Gossypium hirsutum LOC107914343 (Calcium-transporting ATPase)

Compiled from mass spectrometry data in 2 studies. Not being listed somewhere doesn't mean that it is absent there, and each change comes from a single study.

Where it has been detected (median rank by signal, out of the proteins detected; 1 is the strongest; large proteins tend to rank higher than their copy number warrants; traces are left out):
- pollen, binucleate microspore stage: #400 of 4500 (1 study)
- pollen: #230 of 810 (1 study)
- pollen, tetrad stage: #1700 of 4400 (1 study)
- leaf: #1500 of 3000 (1 study)
- pollen, uninucleate microspore stage: #1800 of 4400 (1 study)